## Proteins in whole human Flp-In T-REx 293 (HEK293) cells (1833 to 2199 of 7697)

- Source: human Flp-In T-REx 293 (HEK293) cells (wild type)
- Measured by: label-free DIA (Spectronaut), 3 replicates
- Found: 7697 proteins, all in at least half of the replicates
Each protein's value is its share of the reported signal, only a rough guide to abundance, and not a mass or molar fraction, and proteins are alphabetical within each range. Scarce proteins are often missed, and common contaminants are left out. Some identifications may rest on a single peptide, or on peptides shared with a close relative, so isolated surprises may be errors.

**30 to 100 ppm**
- AAGAB
- AAR2
- AARS2
- AARSD1
- ABCB10
- ABHD10
- ABRACL
- ACOT1
- AFG3L2
- AGPS
- AKAP8L
- ALDOC
- APOO
- ARHGAP12
- ARHGAP17
- ARHGEF2
- ARPC1B
- ASAH1
- ASF1A
- ASPH
- ATP2B1
- ATP5IF1
- ATP5MK
- ATP6V1C1
- ATP6V1H
- BAZ1A
- BCAT2
- BLVRB
- BRD2
- C11orf54
- C19orf53
- CCDC124
- CCDC134
- CD63
- CDC34
- CDC73
- CDK6
- CDK9
- CDKAL1
- CEBPZOS
- CEP350
- CEP55
- CETN2
- CFDP1
- CHD1
- CHMP5
- CHPF
- CKAP4
- CLASP2
- CLPX
- CMAS
- CNOT10
- CNOT3
- COPS6
- CORO1B
- COTL1
- COX5B
- CRABP2
- CUL2
- CWC22
- DCK
- DCTN3
- DCUN1D1
- DDX10
- DDX20
- DDX24
- DDX41
- DERL1
- DHX40
- DNAJC11
- DNAJC19
- DNAJC21
- DNTTIP2
- DPCD
- DPH1
- DPYSL5
- DYNC1I2
- DYNLL1
- ECD
- ECI2
- EDC3
- EFHD2
- EIF2B5
- EIF2D
- ELP2
- EMC7
- FADS2
- FAF2
- FAIM
- FAM50A
- FANCD2
- FBXO17
- FBXO7
- FBXW9
- FXR1
- GAA
- GABPA
- GALNT2
- GBF1
- GCA
- GCLM
- GCSH
- GFPT1
- GGH
- GIPC1
- GLS
- GLUL
- GNAI3
- GNL1
- GPD2
- GSK3B
- GSS
- GTF2B
- GTF3C1
- HBS1L
- HEATR3
- HEBP2
- HERC2
- HIF1AN
- HIGD1A
- HLCS
- HSPA1L
- IFIT5
- IFT25
- IK
- IKBIP
- IKBKB
- ILKAP
- IMP4
- INA
- IQGAP2
- IRGQ
- IWS1
- JUP
- KIF1A
- KIF2C
- KLC1
- KRI1
- LANCL2
- LASP1
- LEMD3
- LIG1
- LLGL1
- LPCAT1
- LPCAT3
- LRBA
- LRRC8A
- LSM4
- LTN1
- LYRM7
- MAP1S
- MAP2K2
- MCM8
- MDC1
- ME2
- MESD
- METTL3
- MGST1
- MMTAG2
- MMUT
- MOGS
- MON2
- MRM3
- MRPL45
- MRPL53
- MRPL58
- MRPS11
- MRPS22
- MRPS28
- MRPS35
- MT-CYB
- MTDH
- MTM1
- MTOR
- MTPAP
- MYL6B
- MYO1B
- NAA10
- NADK2
- NAP1L4
- NBAS
- NCAPD3
- NCAPH
- NCBP2
- NDUFA12
- NDUFAF3
- NECAP1
- NFATC3
- NFKBIB
- NHERF1
- NHLRC2
- NIT1
- NIT2
- NLN
- NMD3
- NOL9
- NOP53
- NOSIP
- NT5DC2
- NUBP1
- NUDCD3
- NUDT12
- NUDT3
- NUFIP2
- NUMA1
- NUP214
- NUP42
- NUP50
- NVL
- OGA
- OSGEP
- OXA1L
- PAXBP1
- PCF11
- PCM1
- PCNP
- PDE12
- PDHX
- PDLIM1
- PDXK
- PEF1
- PFDN6
- PHAX
- PI4KA
- PIP4K2C
- PITRM1
- PLAA
- PLD1
- PLK1
- PLOD1
- PLXNB2
- POFUT1
- POLA1
- POLDIP2
- POLR3B
- POLR3K
- POP7
- PPP1R10
- PPP2R5C
- PPP6C
- PPP6R3
- PPWD1
- PRAF2
- PRKAG1
- PRKCI
- PRPSAP1
- PRRC2C
- PYCR2
- PYGL
- QTRT2
- RAB14
- RAB2A
- RAB35
- RAB4A
- RAB5A
- RABEP1
- RABGGTB
- RABL6
- RALGAPA2
- RBBP5
- RBFOX2
- RCN2
- RFC1
- RFC3
- RIC8A
- RIDA
- RNASEH2B
- RNASEH2C
- RNF2
- RNF40
- RPTOR
- RTCB
- SAAL1
- SAP30BP
- SCARB2
- SCD
- SCO1
- SCRN3
- SDF2L1
- SEC22B
- SEC23IP
- SEC61G
- SEC62
- SELENBP1
- SEPTIN11
- SETD3
- SHPRH
- SKIC3
- SKP1
- SLC12A7
- SLC25A24
- SLC27A2
- SLC4A1AP
- SLC7A5
- SLX9
- SMAP2
- SMARCB1
- SMARCC1
- SMCHD1
- SMN1
- SNF8
- SNW1
- SNX12
- SNX6
- SON
- SORT1
- SPART
- SPC25
- SPTBN2
- SREK1
- SRPRA
- SRSF4
- STAMBP
- STAT3
- STRIP1
- SUPT6H
- SUPV3L1
- SURF6
- SYAP1
- TBCC
- TERF2IP
- TFCP2
- TFG
- THUMPD3
- TMA7
- TMED10
- TMEM70
- TMTC3
- TMX2
- TMX3
- TNKS1BP1
- TNPO2
- TOMM22
- TP53RK
- TPD52L1
- TRAPPC4
- TRMT1L
- TRMT6
- TRUB1
- TSC22D4
- TSR2
- TST
- TUBGCP2
- TUBGCP4
- TWF2
- UAP1
- UBASH3B
- UBR5
- UPF3B
- USP15
- UTP25
- VMA21
- VPS4B
- VTA1
- WDHD1
- WDR26
- WDR6
- WDR75
- WNK1
- WRNIP1
- XAB2
- ZC3H11A
- ZC3H7A
- ZC3HAV1
- ZC3HC1
- ZNF430
- ZNF622